Homo sapiens POLR1B, DNA-directed RNA polymerase I subunit RPA2 (entries 1 to 276 of 553)

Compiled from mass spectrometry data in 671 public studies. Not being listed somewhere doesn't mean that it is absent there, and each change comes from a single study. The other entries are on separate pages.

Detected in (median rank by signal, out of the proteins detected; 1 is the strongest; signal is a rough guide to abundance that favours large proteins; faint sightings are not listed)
urothelial cells (Homo sapiens with BK polyomavirus); no. 930 of 7500 (1 study)
urothelial cells; no. 930 of 7500 (1 study)
N/TERT-1 keratinocytes; no. 910 of 6900 (1 study)
OCI-Ly1 cells; no. 990 of 7900 (1 study)
SNU-C5 cells (Homo sapiens with Escherichia coli); no. 1100 of 9100 (1 study)
SNU-C5 cells; no. 1200 of 8000 (1 study)
1321N1 cells; no. 1400 of 11000 (1 study)
PEO1 cells; no. 1100 of 6300 (1 study)
OV81.2 cells; no. 1200 of 7200 (1 study)
U1 cells (Homo sapiens with Human immunodeficiency virus 1); no. 1100 of 6400 (1 study)
D283 Med cells; no. 1400 of 9600 (1 study)
HPAC cells; no. 1200 of 6100 (1 study)
NALM-6 cells; no. 1300 of 8100 (1 study)
giant cell tumor of bone cells; no. 1300 of 7000 (1 study)
JJN-3 cells; no. 1400 of 8400 (1 study)
RC-K8 cells; no. 1400 of 7800 (1 study)
THP-1 macrophages (Homo sapiens with Vaccinia virus); no. 1400 of 7200 (1 study)
ovarian clear cell carcinoma cells; no. 1300 of 6100 (1 study)
293T cells; no. 1400 of 7600 (1 study)
OV231 cells; no. 1400 of 7200 (1 study)
renal proximal tubular epithelial cells; no. 1400 of 7500 (1 study)
renal proximal tubular epithelial cells (Homo sapiens with BK polyomavirus); no. 1400 of 7500 (1 study)
293T cells (Homo sapiens with Severe acute respiratory syndrome coronavirus 2); no. 1500 of 7600 (1 study)
TEX cells; no. 1400 of 6800 (1 study)
KM12 cells; no. 1300 of 5500 (2 studies, 1100 to 1500)
Huh7 cells (Homo sapiens with Severe acute respiratory syndrome coronavirus 2); no. 1500 of 7600 (1 study)
lymphoma cell lines; no. 1700 of 9100 (1 study)
NLF cells; no. 1100 of 3600 (1 study)
LNCaP AI cells; no. 1500 of 6700 (1 study)
Ewing sarcoma xenograft tumors (Homo sapiens with Mus musculus); no. 1300 of 5600 (1 study)
cancer cell lines; no. 1500 of 6900 (2 studies, 1400 to 1600)
GP2d cells; no. 1500 of 6200 (1 study)
cervical squamous cell carcinoma cells; no. 1500 of 6300 (1 study)
NCI-H1568 cells; no. 1600 of 7200 (1 study)
A549 cells (Homo sapiens with Human adenovirus C serotype 5); no. 1400 of 5600 (1 study)
Flp-In T-REx 293 cells; no. 1800 of 8300 (1 study)
NCI-H929 cells; no. 1800 of 8500 (1 study)
HEK293T cells (Homo sapiens with Severe acute respiratory syndrome coronavirus 2); no. 1500 of 5200 (1 study)
osteosarcoma cells; no. 1700 of 7100 (1 study)
SCaBER cells; no. 1500 of 5400 (1 study)
SK-BR-3 cells; no. 1600 of 5600 (1 study)
KG-1 cells; no. 1600 of 6000 (1 study)
HT-1080 cells; no. 1700 of 6200 (4 studies, 960 to 2400)
KM12L4a cells; no. 1600 of 5600 (1 study)
HLE-B3 cells; no. 1400 of 4600 (1 study)
KYSE-270 cells; no. 2000 of 8300 (1 study)
LM2 cells; no. 1900 of 7400 (1 study)
SK-MEL-28 cells; no. 1800 of 7000 (2 studies, 1400 to 2200)
bone marrow mesenchymal stem cells; no. 1800 of 7100 (1 study)
Calu-3 cells; no. 1900 of 7400 (2 studies, 1300 to 2500)
cultured cancer cells; no. 2000 of 8300 (1 study)
SK-MEL-2 cells; no. 1800 of 6600 (1 study)
PSN1 cells; no. 2100 of 8900 (1 study)
HL-60 cells; no. 1700 of 5700 (3 studies, 1400 to 2400)
LS1034 cells; no. 2000 of 7900 (1 study)
ME-1 cells; no. 1700 of 5800 (1 study)
Calu-3 cells (Homo sapiens with Severe acute respiratory syndrome coronavirus 2); no. 1900 of 7400 (4 studies, 1400 to 2400)
Panc 10.05 cells; no. 1700 of 5500 (1 study)
pluripotent stem cells; no. 1700 of 5600 (1 study)
KM12SM cells; no. 1800 of 6700 (1 study)
RKO cells; no. 1800 of 5900 (7 studies, 780 to 2100)
MM6 cells; no. 1800 of 5900 (1 study)
CD34+ hematopoietic stem/progenitor cells; no. 2000 of 7000 (1 study)
gastric cancer cell lines; no. 2000 of 7500 (1 study)
embryoid bodies; no. 2000 of 7200 (1 study)
SCC13 cells; no. 1600 of 4400 (1 study)
KM12C cells; no. 2000 of 6800 (1 study)
MelJuSo cells; no. 1900 of 6700 (1 study)
SUM159PT cells; no. 1800 of 5600 (5 studies, 1100 to 3000)
MEL202 R625G-DEG cells; no. 2200 of 7900 (1 study)
EOL-1 cells; no. 1900 of 5900 (1 study)
Merkel cell carcinoma xenograft tumor (Homo sapiens with Mus musculus); no. 2500 of 11000 (1 study)
WM239A cells; no. 2100 of 7200 (1 study)
SW620 cells; no. 2000 of 6800 (3 studies, 1900 to 2800)
Caco-2 cells; no. 2100 of 6800 (3 studies, 1300 to 2200)
low-grade serous ovarian cancer cells; no. 1400 of 3400 (1 study)
LP-1 cells; no. 2200 of 8100 (1 study)
RPMI-8226 cells; no. 2000 of 6200 (2 studies, 1200 to 2800)
SD-1 cells; no. 1900 of 5700 (1 study)
BT-20 cells; no. 2300 of 8100 (1 study)
CD8+ CAR-T cells; no. 2000 of 6400 (1 study)
HAP1 cells; no. 2100 of 7100 (11 studies, middle half 1500 to 2300)
U937 cells; no. 1900 of 5800 (5 studies, 1600 to 2500)
HEK293 cells; no. 2100 of 6800 (36 studies, middle half 1700 to 2600)
PLB-985 cells; no. 2000 of 5900 (1 study)
colorectal cancer organoids; no. 2000 of 6300 (2 studies, 1500 to 2600)
CD4+ T cells; no. 2300 of 7700 (2 studies, 2000 to 2500)
UM-UC-3 cells; no. 1800 of 5200 (1 study)
LS180 cells; no. 2700 of 11000 (1 study)
SF188 cells; no. 1400 of 2800 (1 study)
OVCAR-3 cells; no. 2400 of 8700 (2 studies, 1000 to 3800)
fibroblasts (Homo sapiens with human cytomegalovirus); no. 2100 of 6600 (1 study)
OCI-AML5 cells; no. 2000 of 5900 (1 study)
SK-MEL-147 cells; no. 2300 of 8000 (1 study)
HEL92.1.7 cells; no. 2000 of 5800 (1 study)
tumor pericytes; no. 2000 of 5600 (1 study)
SW1990 cells; no. 2200 of 7000 (1 study)
MFM223 and MDA-MB-231 cells; no. 2200 of 6900 (1 study)
cultured breast cell line; no. 2200 of 6900 (1 study)
MDA-MB-231-LM2 cells; no. 2000 of 5600 (1 study)
SKM-1 cells; no. 2100 of 6000 (1 study)
OE33 cells; no. 1800 of 4600 (2 studies, 1200 to 2400)
T-ALL cells; no. 2300 of 7500 (1 study)
SIG-M5 cells; no. 2100 of 5800 (1 study)
OMM2.3 cells; no. 1500 of 3300 (1 study)
ML-2 cells; no. 2100 of 5800 (1 study)
MEG-01 cells; no. 2300 of 7300 (2 studies, 1800 to 2800)
HFFF-TERT fibroblasts (Homo sapiens with Human betaherpesvirus 5); no. 2300 of 7000 (2 studies, 1600 to 2900)
PL-21 cells; no. 2100 of 5700 (1 study)
MDA-MB-435 cells; no. 1200 of 2000 (1 study)
A673 cells; no. 2100 of 5900 (2 studies, 1600 to 2600)
mesenchymal stem cells; no. 2300 of 6900 (2 studies, 1300 to 3200)
HEK293T cells; no. 2100 of 5800 (33 studies, middle half 1600 to 2500)
KG-1a cells; no. 2100 of 6000 (1 study)
A549 cells (Homo sapiens with Simian adenovirus Y25 with Severe acute respiratory syndrome coronavirus 2); no. 2200 of 6400 (1 study)
SET-2 cells; no. 2100 of 5900 (1 study)
A-498 cells; no. 2400 of 7400 (1 study)
HPNE cells; no. 1900 of 4900 (1 study)
MIA PaCa-2 cells; no. 2200 of 6100 (8 studies, middle half 1600 to 2400)
BLM cells; no. 2400 of 7700 (1 study)
HaCaT cells (Homo sapiens with Human alphaherpesvirus 1); no. 2100 of 5800 (1 study)
melanoma; no. 2400 of 7400 (2 studies, 1700 to 3000)
RD cells; no. 2400 of 7700 (2 studies, 1600 to 3200)
skin; no. 1900 of 4700 (1 study)
MM.1S cells; no. 2200 of 6400 (6 studies, 1200 to 3800)
CHP-212 cells; no. 1200 of 1900 (1 study)
SK-N-BE(2) cells; no. 2300 of 6600 (2 studies, 2200 to 2300)
1BR3-hTERT cells; no. 2400 of 7400 (1 study)
acute myeloid leukemia cells; no. 1800 of 4300 (1 study)
SH-SY5Y cells; no. 2500 of 7500 (12 studies, middle half 1900 to 2900)
H1299 cells; no. 2500 of 7500 (2 studies, 2000 to 2900)
HCT-15 cells; no. 2100 of 5400 (1 study)
MDA-MB-231 cells; no. 2100 of 5700 (22 studies, middle half 1700 to 2900)
OCI-AML2 cells; no. 2200 of 6100 (1 study)
MRC-5 cells; no. 2000 of 4700 (2 studies, 980 to 3000)
Ramos cells; no. 2300 of 6600 (3 studies, 2000 to 4200)
induced pluripotent stem cells; no. 2500 of 7700 (15 studies, middle half 1700 to 2800)
HCT116 cells; no. 2200 of 6000 (23 studies, middle half 1800 to 2600)
KBM-7 cells; no. 2500 of 7500 (1 study)
trophectoderm-like cells; no. 2700 of 8600 (1 study)
ES-2 cells; no. 2000 of 4800 (1 study)
HCCLM3 cells; no. 2200 of 5800 (1 study)
MO3.13 cells; no. 1600 of 3200 (1 study)
AsPC-1 cells; no. 2100 of 5300 (2 studies, 2000 to 2300)
naive pluripotent stem cells; no. 1900 of 4300 (1 study)
Huh7 cells (Homo sapiens with SARS coronavirus); no. 2300 of 6500 (1 study)
hESC-derived organoids; no. 2500 of 7200 (1 study)
SW1463 cells; no. 2700 of 8600 (1 study)
IGROV1 cells; no. 2100 of 5200 (1 study)
kidney tubular epithelial cells; no. 2800 of 9200 (1 study)
MDA-MB-468 cells; no. 2300 of 6200 (4 studies, 1900 to 2700)
bone marrow plasma cells; no. 2300 of 5900 (1 study)
RS4;11 cells; no. 2300 of 5800 (1 study)
JeKo-1 cells; no. 2200 of 5500 (1 study)
Huh7 cells; no. 2600 of 7500 (8 studies, middle half 2400 to 3200)
OPM-2 cells; no. 2700 of 8100 (1 study)
Flp-In 293 cells; no. 2600 of 7700 (1 study)
EA.hy926 cells; no. 2700 of 7900 (2 studies, 2200 to 3100)
HFFF-TERT fibroblasts (Homo sapiens with human cytomegalovirus); no. 2300 of 5800 (1 study)
Ishikawa cells; no. 2500 of 6800 (1 study)
Huh7 cells (Homo sapiens with MERS coronavirus); no. 2500 of 6900 (1 study)
RPTEC/TERT1 cells; no. 1900 of 4000 (1 study)
H441 cells; no. 2600 of 7600 (3 studies, 1800 to 3400)
DAOY cells; no. 2500 of 7000 (1 study)
A549-ACE2 cells (Homo sapiens with Severe acute respiratory syndrome coronavirus 2); no. 2300 of 5700 (3 studies, 1100 to 3200)
HaCaT cells; no. 2800 of 8400 (3 studies, 2100 to 3300)
Mono-Mac-6 cells; no. 2400 of 6000 (1 study)
RH36 cells; no. 2000 of 4300 (1 study)
JHOC-5 cells; no. 2500 of 6900 (2 studies, 2000 to 3100)
TIG-3 cells; no. 2500 of 6700 (1 study)
HMy2.C1R cells; no. 2700 of 7700 (1 study)
peripheral blood leukemia cells; no. 2300 of 5600 (3 studies, 2000 to 2700)
UPMD2 cells; no. 1700 of 3200 (1 study)
NB4 cells; no. 2200 of 4900 (2 studies, 1700 to 2700)
Kasumi-1 cells; no. 2100 of 4500 (3 studies, 2100 to 2300)
SK-N-BE(2) cells (Homo sapiens with Human alphaherpesvirus 3); no. 2300 of 5600 (1 study)
SU.86.86 cells; no. 2800 of 7900 (1 study)
U2OS cells; no. 2600 of 6700 (12 studies, middle half 1700 to 3200)
pancreatic cancer cells; no. 2500 of 6300 (3 studies, 2100 to 3200)
THP-1 cells; no. 2500 of 6100 (10 studies, middle half 2100 to 2600)
BE(2)-C cells; no. 2300 of 5400 (2 studies, 2100 to 2500)
nasal epithelium ALI culture (Homo sapiens with Severe acute respiratory syndrome coronavirus 2); no. 2100 of 4300 (1 study)
NIH:OVCAR-3 cells; no. 2200 of 4900 (1 study)
skin tumor; no. 2500 of 6500 (1 study)
A549-ACE2 cells; no. 2400 of 5700 (3 studies, 1100 to 3300)
Ewing sarcoma cells; no. 2700 of 7300 (1 study)
colon cancer cells; no. 2500 of 6100 (1 study)
A549 cells (Homo sapiens with Influenza A virus); no. 2700 of 7100 (4 studies, 2500 to 3200)
A549 cells (Homo sapiens with Influenza B virus); no. 2300 of 5300 (1 study)
NT2-D1 cells; no. 2200 of 4800 (1 study)
DLD-1 cells; no. 2600 of 6600 (5 studies, 1100 to 3600)
MCF-7 cells; no. 2700 of 7300 (12 studies, middle half 2100 to 3000)
A431 cells; no. 2900 of 7900 (3 studies, 1700 to 2900)
UT-7 cells; no. 2500 of 5900 (1 study)
MOLM-13 cells; no. 2500 of 5800 (3 studies, 2100 to 3000)
NCI-H23 cells; no. 2500 of 6100 (2 studies, 1800 to 3200)
K029A cells; no. 2600 of 6600 (1 study)
Caco-2 cells (Homo sapiens with Severe acute respiratory syndrome coronavirus 2); no. 2600 of 6300 (2 studies, 2100 to 3000)
K562 cells; no. 2600 of 6200 (19 studies, middle half 1800 to 3000)
VM-Cub-1 cells; no. 1600 of 2400 (1 study)
A549 cells; no. 2700 of 7100 (20 studies, middle half 2300 to 3200)
HEK293A cells; no. 2200 of 4400 (1 study)
A375 cells; no. 2500 of 6000 (12 studies, middle half 2000 to 2800)
SW480 cells; no. 2700 of 6900 (7 studies, 1500 to 3000)
prostate cancer cells; no. 3000 of 8400 (2 studies, 2900 to 3100)
BT-549 cells; no. 2700 of 7000 (3 studies, 2600 to 3100)
neuroblastoma cells; no. 2000 of 3800 (1 study)
nasal epithelium ALI culture; no. 2200 of 4300 (1 study)
NBL-S cells; no. 2100 of 3900 (1 study)
PC-3 cells; no. 2700 of 6400 (9 studies, middle half 2500 to 3300)
AML blasts; no. 2500 of 5800 (2 studies, 2200 to 2900)
HPAF-II cells; no. 2400 of 4900 (1 study)
HepG2 cells; no. 2800 of 7000 (16 studies, middle half 2600 to 3700)
Hs 578T cells; no. 2500 of 5600 (2 studies, 2500 to 2600)
A2780 cells; no. 2900 of 7300 (3 studies, 2500 to 3000)
iPS cells; no. 2900 of 7100 (2 studies, 2800 to 2900)
intrahepatic cholangiocarcinoma cell lines; no. 1800 of 2700 (1 study)
Expi293F cells; no. 2000 of 3400 (1 study)
OCI-AML3 cells; no. 2300 of 4300 (3 studies, 2000 to 2600)
U251 cells; no. 2800 of 6600 (2 studies, 1800 to 3800)
HT-29 cells; no. 3000 of 7500 (5 studies, 950 to 3800)
LNCaP cells; no. 2700 of 6300 (5 studies, 1600 to 3900)
valve interstitial cells; no. 3000 of 7600 (1 study)
osteoblasts; no. 2900 of 7100 (1 study)
iPSC-derived cardiomyocytes; no. 3600 of 11000 (1 study)
patient-derived tumoroids; no. 2800 of 6600 (1 study)
MNT-1 cells; no. 2600 of 5800 (2 studies, 1700 to 3600)
T-REx-293 cells; no. 2900 of 7100 (2 studies, 2800 to 3100)
T24 cells; no. 3100 of 7700 (2 studies, 2200 to 4000)
MCF10A cells; no. 3000 of 7200 (5 studies, 1600 to 3800)
A375R cells; no. 2600 of 5600 (1 study)
Hep3B2.1-7 cells; no. 2900 of 6600 (1 study)
SW480 and SW620 cells; no. 2100 of 3700 (1 study)
MD55A3 cells; no. 3100 of 7700 (1 study)
OCI cells; no. 1800 of 2600 (1 study)
H4 cells; no. 2500 of 5100 (1 study)
embryonic stem cells; no. 3000 of 7200 (5 studies, 1400 to 4100)
keratinocytes; no. 2500 of 4900 (1 study)
CD34+ bone marrow cells; no. 2300 of 4100 (1 study)
HMC3 cells; no. 3200 of 8100 (2 studies, 1700 to 4700)
neural stem cells; no. 3300 of 8400 (2 studies, 3100 to 3500)
QBI-293 cells; no. 3000 of 7000 (1 study)
U-87 MG cells; no. 3100 of 7400 (3 studies, 840 to 3200)
OVCAR-8 cells; no. 2900 of 6300 (2 studies, 1800 to 4000)
MV4-11 cells; no. 3000 of 6700 (5 studies, 2400 to 3700)
peripheral blood AML blasts; no. 2700 of 5500 (1 study)
peripheral blood leukocytes; no. 2400 of 4100 (1 study)
foreskin fibroblasts; no. 3100 of 7200 (1 study)
IMR-90 cells; no. 3200 of 7500 (1 study)
Jurkat cells; no. 3000 of 6700 (12 studies, middle half 2600 to 3900)
HEK293 Flp-In cells; no. 3400 of 8400 (1 study)
MRC-5 cells (Homo sapiens with Simian adenovirus Y25 with Severe acute respiratory syndrome coronavirus 2); no. 2900 of 5900 (1 study)
DU145 cells; no. 3000 of 6200 (2 studies, 2700 to 3200)
PANC-1 cells; no. 3200 of 7200 (4 studies, 1800 to 3900)
BT40 cells; no. 2600 of 4600 (1 study)
HD-MB03 cells; no. 2500 of 4300 (2 studies, 2100 to 2900)
iPSC-derived cardioids; no. 2600 of 4600 (1 study)
THP-1 macrophages; no. 2800 of 5500 (4 studies, 1400 to 3300)
N/TERT keratinocytes; no. 2600 of 4700 (1 study)
GAMG cells; no. 3200 of 7000 (2 studies, 2800 to 3500)
iPSC-derived cardiac cells; no. 3200 of 6800 (1 study)
synovial membrane; no. 3200 of 7000 (1 study)
dermal microvascular endothelial cells; no. 3100 of 6700 (2 studies, 2500 to 3800)
cholangiocytes; no. 3300 of 7500 (1 study)
TT cells; no. 3400 of 8100 (1 study)
T47D cells; no. 2900 of 5700 (4 studies, 2300 to 3500)
T cells; no. 2700 of 4800 (4 studies, 2100 to 3500)
IMR-32 cells; no. 2200 of 3200 (1 study)
hTERT RPE-1 cells; no. 3400 of 7800 (2 studies, 2400 to 4500)
KGN cells; no. 2500 of 4200 (2 studies, 2400 to 2600)
leukemic stem/progenitor cells; no. 3400 of 7800 (1 study)
CHME3 cells; no. 2400 of 3800 (1 study)
SK-MEL-239 cells; no. 2700 of 4700 (1 study)
ARPE-19 cells; no. 3200 of 6600 (2 studies, 3000 to 3300)
brain microvascular endothelial cells; no. 2700 of 4900 (5 studies, 2200 to 3400)
OMM2.5 cells; no. 2300 of 3400 (1 study)